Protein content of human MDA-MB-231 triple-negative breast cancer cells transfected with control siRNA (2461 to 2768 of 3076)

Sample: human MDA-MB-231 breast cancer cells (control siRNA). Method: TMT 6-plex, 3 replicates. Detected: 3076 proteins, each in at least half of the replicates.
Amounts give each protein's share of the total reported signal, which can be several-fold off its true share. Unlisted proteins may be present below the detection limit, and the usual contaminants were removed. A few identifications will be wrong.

rank	symbol	protein	share (ppm)
2461	FAM114A1	Protein NOXP20	27
2462	RAD50	DNA repair protein RAD50	27
2463	LRRC1	Leucine-rich repeat-containing protein 1	27
2464	GRN	Progranulin	27
2465	ATR	Serine/threonine-protein kinase ATR	27
2466	CTH	Cystathionine gamma-lyase	27
2467	CDKN2AIP	CDKN2A-interacting protein	27
2468	TRMT61A	tRNA (adenine(58)-N(1))-methyltransferase catalytic subunit TRMT61A	27
2469	NSD2	Histone-lysine N-methyltransferase NSD2	27
2470	PELP1	Proline-, glutamic acid- and leucine-rich protein 1	27
2471	NDUFS2	NADH dehydrogenase [ubiquinone] iron-sulfur protein 2, mitochondrial	26
2472	MRPL24	Large ribosomal subunit protein uL24m	26
2473	BABAM1	BRISC and BRCA1-A complex member 1	26
2474	MRPL15	Large ribosomal subunit protein uL15m	26
2475	MTCL1	Microtubule cross-linking factor 1	26
2476	PSMD10	26S proteasome non-ATPase regulatory subunit 10	26
2477	TSC2	Tuberin	26
2478	PTK2	Focal adhesion kinase 1	26
2479	NSMCE3	Non-structural maintenance of chromosomes element 3 homolog	26
2480	ZNF433/ZNF625/ZNF124/…	Zinc finger protein 433	26
2481	NKRF	NF-kappa-B-repressing factor	26
2482	GSDMD	Gasdermin-D	26
2483	MRPL22	Large ribosomal subunit protein uL22m	26
2484	TAGLN	Transgelin	26
2485	MMP24OS	Protein MMP24OS	26
2486	NMNAT1	Nicotinamide/nicotinic acid mononucleotide adenylyltransferase 1	26
2487	C9orf78	Splicing factor C9orf78	26
2488	ACOT1/ACOT2	Acyl-coenzyme A thioesterase 1	26
2489	TXNRD2	Thioredoxin reductase 2, mitochondrial	26
2490	POLE3	DNA polymerase epsilon subunit 3	26
2491	HSBP1	Heat shock factor-binding protein 1	26
2492	HERC4	Probable E3 ubiquitin-protein ligase HERC4	26
2493	SETD2	Histone-lysine N-methyltransferase SETD2	26
2494	EXOC4	Exocyst complex component 4	26
2495	DNAJC10	DnaJ homolog subfamily C member 10	26
2496	BCAT1	Branched-chain-amino-acid aminotransferase, cytosolic	25
2497	DTD1	D-aminoacyl-tRNA deacylase 1	25
2498	CMTR1	Cap-specific mRNA (nucleoside-2'-O-)-methyltransferase 1	25
2499	CERT1	Ceramide transfer protein	25
2500	RAB11FIP5	Rab11 family-interacting protein 5	25
2501	SRSF10	Serine/arginine-rich splicing factor 10	25
2502	TCEAL4	Transcription elongation factor A protein-like 4	25
2503	IMP3	U3 small nucleolar ribonucleoprotein protein IMP3	25
2504	IRAK2	Interleukin-1 receptor-associated kinase-like 2	25
2505	HECTD1	E3 ubiquitin-protein ligase HECTD1	25
2506	TSFM	Elongation factor Ts, mitochondrial	25
2507	PPAT	Amidophosphoribosyltransferase	25
2508	FTO	Alpha-ketoglutarate-dependent dioxygenase FTO	25
2509	PLXNB2	Plexin-B2	25
2510	VPS4B	Vacuolar protein sorting-associated protein 4B	25
2511	FAM107B	Protein FAM107B	25
2512	DCPS	m7GpppX diphosphatase	25
2513	SYNJ2	Synaptojanin-2	25
2514	HINT2	Adenosine 5'-monophosphoramidase HINT2	25
2515	WASF2	Actin-binding protein WASF2	25
2516	NUSAP1	Nucleolar and spindle-associated protein 1	24
2517	CCDC85C	Coiled-coil domain-containing protein 85C	24
2518	NR3C1/NR3C2	Glucocorticoid receptor	24
2519	MTX2	Metaxin-2	24
2520	STXBP3	Syntaxin-binding protein 3	24
2521	GNG5	Guanine nucleotide-binding protein G(I)/G(S)/G(O) subunit gamma-5	24
2522	FSCN1	Fascin	24
2523	KNSTRN	Small kinetochore-associated protein	24
2524	NUB1	NEDD8 ultimate buster 1	24
2525	PPP4C	Serine/threonine-protein phosphatase 4 catalytic subunit	24
2526	CLP1	Polyribonucleotide 5'-hydroxyl-kinase Clp1	24
2527	CASP4	Caspase-4	24
2528	RABL3	Rab-like protein 3	24
2529	KIF11	Kinesin-like protein KIF11	24
2530	TUT7	Terminal uridylyltransferase 7	24
2531	SFXN2	Sideroflexin-2	24
2532	KDELR1/KDELR2	ER lumen protein-retaining receptor 1	24
2533	TRIO	Triple functional domain protein	24
2534	GON7	EKC/KEOPS complex subunit GON7	23
2535	COPS8	COP9 signalosome complex subunit 8	23
2536	ATP5MF	ATP synthase F(0) complex subunit f, mitochondrial	23
2537	SMG8	Nonsense-mediated mRNA decay factor SMG8	23
2538	PARG	Poly(ADP-ribose) glycohydrolase	23
2539	SCLY	Selenocysteine lyase	23
2540	SLC35F2	Solute carrier family 35 member F2	23
2541	SPG11	Spatacsin	23
2542	MALSU1	Mitochondrial assembly of ribosomal large subunit protein 1	23
2543	MRPS23	Small ribosomal subunit protein mS23	23
2544	H2AC14/H2AC12/H2AJ/…	Histone H2A type 1-J	23
2545	LRRFIP2	Leucine-rich repeat flightless-interacting protein 2	23
2546	AJUBA	LIM domain-containing protein ajuba	23
2547	GOLGB1	Golgin subfamily B member 1	23
2548	MFAP1	Microfibrillar-associated protein 1	23
2549	OSBPL8	Oxysterol-binding protein-related protein 8	23
2550	KIF15	Kinesin-like protein KIF15	23
2551	CBX8	Chromobox protein homolog 8	23
2552	NR2C2AP	Nuclear receptor 2C2-associated protein	23
2553	KDM1A	Lysine-specific histone demethylase 1A	23
2554	RABGAP1/RABGAP1L	Rab GTPase-activating protein 1	23
2555	SLC30A7	Zinc transporter 7	23
2556	VPS28	Vacuolar protein sorting-associated protein 28 homolog	23
2557	LRRC40	Leucine-rich repeat-containing protein 40	23
2558	TANC1	Protein TANC1	23
2559	GNB4	Guanine nucleotide-binding protein subunit beta-4	23
2560	TRIM56	E3 ubiquitin-protein ligase TRIM56	22
2561	APBB1IP	Amyloid beta A4 precursor protein-binding family B member 1-interacting protein	22
2562	OSBPL9	Oxysterol-binding protein-related protein 9	22
2563	DHX38	Pre-mRNA-splicing factor ATP-dependent RNA helicase PRP16	22
2564	DRG2	Developmentally-regulated GTP-binding protein 2	22
2565	RP2	Protein XRP2	22
2566	TMEM126A	Transmembrane protein 126A	22
2567	MBD3	Methyl-CpG-binding domain protein 3	22
2568	SMARCA4	SWI/SNF-related matrix-associated actin-dependent regulator of chromatin subfamily A member 4	22
2569	RAB34	Ras-related protein Rab-34	22
2570	SCAMP2	Secretory carrier-associated membrane protein 2	22
2571	CTNNBL1	Beta-catenin-like protein 1	22
2572	HIP1R	Huntingtin-interacting protein 1-related protein	22
2573	NUP188	Nucleoporin NUP188	22
2574	LSS	Lanosterol synthase	22
2575	PIH1D1	PIH1 domain-containing protein 1	22
2576	RTCA	RNA 3'-terminal phosphate cyclase	22
2577	TACC1	Transforming acidic coiled-coil-containing protein 1	22
2578	CELF1	CUGBP Elav-like family member 1	22
2579	NCAPH2	Condensin-2 complex subunit H2	21
2580	EFCAB3	EF-hand calcium-binding domain-containing protein 3	21
2581	NPM3	Nucleoplasmin-3	21
2582	GABPB1	GA-binding protein subunit beta-1	21
2583	MRPL21	Large ribosomal subunit protein bL21m	21
2584	FHL3	Four and a half LIM domains protein 3	21
2585	NCAPG2	Condensin-2 complex subunit G2	21
2586	C1orf50	Uncharacterized protein C1orf50	21
2587	METTL14	N(6)-adenosine-methyltransferase non-catalytic subunit METTL14	21
2588	SNIP1	Smad nuclear-interacting protein 1	21
2589	RNF214	RING finger protein 214	21
2590	MED22	Mediator of RNA polymerase II transcription subunit 22	21
2591	SMCHD1	Structural maintenance of chromosomes flexible hinge domain-containing protein 1	21
2592	ATP6V1D	V-type proton ATPase subunit D	21
2593	YTHDC2	3'-5' RNA helicase YTHDC2	21
2594	COG3	Conserved oligomeric Golgi complex subunit 3	21
2595	SNX27	Sorting nexin-27	21
2596	GTSE1	G2 and S phase-expressed protein 1	21
2597	FKBP15	FK506-binding protein 15	21
2598	JAGN1	Protein jagunal homolog 1	21
2599	PNPLA6	Patatin-like phospholipase domain-containing protein 6	20
2600	SNX5	Sorting nexin-5	20
2601	BTF3L4	Transcription factor BTF3 homolog 4	20
2602	RCOR1	REST corepressor 1	20
2603	ANKHD1	Ankyrin repeat and KH domain-containing protein 1	20
2604	KIF14	Kinesin-like protein KIF14	20
2605	FUBP3	Far upstream element-binding protein 3	20
2606	MAD1L1	Mitotic spindle assembly checkpoint protein MAD1	20
2607	ATG9A	Autophagy-related protein 9A	20
2608	RPRD2	Regulation of nuclear pre-mRNA domain-containing protein 2	20
2609	ABHD10	Palmitoyl-protein thioesterase ABHD10, mitochondrial	20
2610	ARL1	ADP-ribosylation factor-like protein 1	20
2611	TRAPPC8	Trafficking protein particle complex subunit 8	20
2612	NIPSNAP3A	Protein NipSnap homolog 3A	20
2613	PAIP1	Polyadenylate-binding protein-interacting protein 1	20
2614	RNF213	E3 ubiquitin-protein ligase RNF213	20
2615	YIF1A	Protein YIF1A	20
2616	SUGP2	SURP and G-patch domain-containing protein 2	20
2617	PI4KA/PI4KAP2	Phosphatidylinositol 4-kinase alpha	20
2618	IKBKB	Inhibitor of nuclear factor kappa-B kinase subunit beta	19
2619	DHX16	Pre-mRNA-splicing factor ATP-dependent RNA helicase DHX16	19
2620	TTC17	Tetratricopeptide repeat protein 17	19
2621	DNAJC16	DnaJ homolog subfamily C member 16	19
2622	NECAP1	Adaptin ear-binding coat-associated protein 1	19
2623	SMARCE1	SWI/SNF-related matrix-associated actin-dependent regulator of chromatin subfamily E member 1	19
2624	CWC15	Spliceosome-associated protein CWC15 homolog	19
2625	ATP6V1H	V-type proton ATPase subunit H	19
2626	NUP160	Nuclear pore complex protein Nup160	19
2627	ADCY9	Adenylate cyclase type 9	19
2628	DLGAP4	Disks large-associated protein 4	19
2629	USP15	Ubiquitin carboxyl-terminal hydrolase 15	19
2630	TJAP1	Tight junction-associated protein 1	19
2631	CAV2/DAPK1	Caveolin-2	19
2632	TXNDC9	Thioredoxin domain-containing protein 9	19
2633	DAAM1	Disheveled-associated activator of morphogenesis 1	19
2634	C9orf40	Uncharacterized protein C9orf40	19
2635	MIA3	Transport and Golgi organization protein 1 homolog	19
2636	PHLDB1	Pleckstrin homology-like domain family B member 1	19
2637	LRP1	Prolow-density lipoprotein receptor-related protein 1	19
2638	RELB	Transcription factor RelB	19
2639	BRCC3	Lys-63-specific deubiquitinase BRCC36	19
2640	UTP14A	U3 small nucleolar RNA-associated protein 14 homolog A	18
2641	LIN7C	Protein lin-7 homolog C	18
2642	ARL2	ADP-ribosylation factor-like protein 2	18
2643	UBE2G2	Ubiquitin-conjugating enzyme E2 G2	18
2644	KIAA1217	Sickle tail protein homolog	18
2645	OSGEP	tRNA N6-adenosine threonylcarbamoyltransferase	18
2646	KIF20A	Kinesin-like protein KIF20A	18
2647	FOSL1	Fos-related antigen 1	18
2648	RALB	Ras-related protein Ral-B	18
2649	KIF23	Kinesin-like protein KIF23	18
2650	CREBBP	CREB-binding protein	18
2651	TYMP	Thymidine phosphorylase	18
2652	POGZ	Pogo transposable element with ZNF domain	18
2653	PEX14	Peroxisomal membrane protein PEX14	18
2654	RABGGTA	Geranylgeranyl transferase type-2 subunit alpha	18
2655	KDM2A	Lysine-specific demethylase 2A	18
2656	TBC1D4	TBC1 domain family member 4	18
2657	RAB32	Ras-related protein Rab-32	18
2658	VIPAS39	Spermatogenesis-defective protein 39 homolog	18
2659	ARHGEF12	Rho guanine nucleotide exchange factor 12	18
2660	SEC61G	Protein transport protein Sec61 subunit gamma	18
2661	NUBP2	Cytosolic Fe-S cluster assembly factor NUBP2	18
2662	GOSR2	Golgi SNAP receptor complex member 2	18
2663	GPR107	Protein GPR107	18
2664	LAMTOR1	Ragulator complex protein LAMTOR1	18
2665	CXXC1	CXXC-type zinc finger protein 1	18
2666	RABEP2	Rab GTPase-binding effector protein 2	17
2667	XPOT	Exportin-T	17
2668	GFPT2	Glutamine--fructose-6-phosphate aminotransferase [isomerizing] 2	17
2669	SHMT1	Serine hydroxymethyltransferase, cytosolic	17
2670	KHDC4	KH homology domain-containing protein 4	17
2671	IFIT2	Interferon-induced protein with tetratricopeptide repeats 2	17
2672	PPP2R5E	Serine/threonine-protein phosphatase 2A 56 kDa regulatory subunit epsilon isoform	17
2673	UBR7	Putative E3 ubiquitin-protein ligase UBR7	17
2674	TP53BP1	TP53-binding protein 1	17
2675	DNPH1	5-hydroxymethyl-dUMP N-hydrolase	17
2676	SLU7	Pre-mRNA-splicing factor SLU7	17
2677	TOP3A	DNA topoisomerase 3-alpha	17
2678	LSM8	U6 snRNA-associated Sm-like protein LSm8	17
2679	PRKAG2/PRKAG1	5'-AMP-activated protein kinase subunit gamma-2	17
2680	BABAM2	BRISC and BRCA1-A complex member 2	17
2681	PCNT	Pericentrin	17
2682	RETREG3	Reticulophagy regulator 3	17
2683	LRSAM1	E3 ubiquitin-protein ligase LRSAM1	17
2684	ORAI1	Calcium release-activated calcium channel protein 1	17
2685	DDAH2	Putative hydrolase DDAH2	17
2686	SRCAP	Helicase SRCAP	17
2687	DIAPH2	Protein diaphanous homolog 2	17
2688	DAGLB	Diacylglycerol lipase-beta	17
2689	ARMT1	Damage-control phosphatase ARMT1	16
2690	TGFBI	Transforming growth factor-beta-induced protein ig-h3	16
2691	TCAF1	TRPM8 channel-associated factor 1	16
2692	ALDH3A2	Aldehyde dehydrogenase family 3 member A2	16
2693	MICAL3/DST	[F-actin]-monooxygenase MICAL3	16
2694	TERF2IP	Telomeric repeat-binding factor 2-interacting protein 1	16
2695	ZC3H15	Zinc finger CCCH domain-containing protein 15	16
2696	EPS8L2	Epidermal growth factor receptor kinase substrate 8-like protein 2	16
2697	ATRX	Transcriptional regulator ATRX	16
2698	LSM14A	Protein LSM14 homolog A	16
2699	FXR2	RNA-binding protein FXR2	16
2700	PSEN1	Presenilin-1	16
2701	SAMD9	Sterile alpha motif domain-containing protein 9	16
2702	ACTR10	Actin-related protein 10	16
2703	PTTG1IP	Pituitary tumor-transforming gene 1 protein-interacting protein	16
2704	BAG5	BAG family molecular chaperone regulator 5	16
2705	POLRMT	DNA-directed RNA polymerase, mitochondrial	16
2706	TAB2	TGF-beta-activated kinase 1 and MAP3K7-binding protein 2	16
2707	BTD	Biotinidase	16
2708	EGLN1	Egl nine homolog 1	15
2709	CARMIL1	F-actin-uncapping protein LRRC16A	15
2710	WWP2	NEDD4-like E3 ubiquitin-protein ligase WWP2	15
2711	SEC24A	Protein transport protein Sec24A	15
2712	MRC2	C-type mannose receptor 2	15
2713	DPF2	Zinc finger protein ubi-d4	15
2714	SMG6	Telomerase-binding protein EST1A	15
2715	MALT1	Mucosa-associated lymphoid tissue lymphoma translocation protein 1	15
2716	SLC27A4	Long-chain fatty acid transport protein 4	15
2717	RAB27A	Ras-related protein Rab-27A	15
2718	ALKBH5	RNA demethylase ALKBH5	15
2719	MYO9B	Unconventional myosin-IXb	15
2720	GTF2E1	General transcription factor IIE subunit 1	15
2721	LIMD1	LIM domain-containing protein 1	15
2722	CEP131	Centrosomal protein of 131 kDa	15
2723	RAB11FIP1	Rab11 family-interacting protein 1	15
2724	DNAJB4	DnaJ homolog subfamily B member 4	15
2725	MRPL14	Large ribosomal subunit protein uL14m	15
2726	BAZ1A	Bromodomain adjacent to zinc finger domain protein 1A	15
2727	ARID1A	AT-rich interactive domain-containing protein 1A	15
2728	APPL2	DCC-interacting protein 13-beta	15
2729	AGL	Glycogen debranching enzyme	15
2730	NBR1	Next to BRCA1 gene 1 protein	15
2731	PINX1	PIN2/TERF1-interacting telomerase inhibitor 1	15
2732	TRIP12	E3 ubiquitin-protein ligase TRIP12	15
2733	ZCCHC8	Zinc finger CCHC domain-containing protein 8	14
2734	GSTM4/GSTM5/GSTM1	Glutathione S-transferase Mu 4	14
2735	ASCC2	Activating signal cointegrator 1 complex subunit 2	14
2736	GCLC	Glutamate--cysteine ligase catalytic subunit	14
2737	UNC93B1	Protein unc-93 homolog B1	14
2738	FNDC3B	Fibronectin type III domain-containing protein 3B	14
2739	EHBP1L1	EH domain-binding protein 1-like protein 1	14
2740	LSM5	U6 snRNA-associated Sm-like protein LSm5	14
2741	HOMER3	Homer protein homolog 3	14
2742	PDIA5	Protein disulfide-isomerase A5	14
2743	CASP7	Caspase-7	14
2744	UBE2E3	Ubiquitin-conjugating enzyme E2 E3	14
2745	UBTF	Nucleolar transcription factor 1	14
2746	SIKE1/FGFR1OP2	Suppressor of IKBKE 1	14
2747	PPM1A	Protein phosphatase 1A	14
2748	SHCBP1	SHC SH2 domain-binding protein 1	14
2749	BRD7	Bromodomain-containing protein 7	14
2750	GRIPAP1	GRIP1-associated protein 1	14
2751	ATP6V0D1	V-type proton ATPase subunit d 1	14
2752	KMT2A	Histone-lysine N-methyltransferase 2A	14
2753	MARK3	MAP/microtubule affinity-regulating kinase 3	13
2754	HDHD5	Haloacid dehalogenase-like hydrolase domain-containing 5	13
2755	RAI14	Ankycorbin	13
2756	COPRS	Coordinator of PRMT5 and differentiation stimulator	13
2757	DIAPH3	Protein diaphanous homolog 3	13
2758	DAP3	Small ribosomal subunit protein mS29	13
2759	C12orf57	Protein C10	13
2760	INIP	SOSS complex subunit C	13
2761	CDKN2C	Cyclin-dependent kinase 4 inhibitor C	13
2762	SNX17	Sorting nexin-17	13
2763	STX8	Syntaxin-8	13
2764	MTOR	Serine/threonine-protein kinase mTOR	13
2765	TUT4	Terminal uridylyltransferase 4	13
2766	FANCD2	Fanconi anemia group D2 protein	13
2767	NXN	Nucleoredoxin	13
2768	COMMD6	COMM domain-containing protein 6	13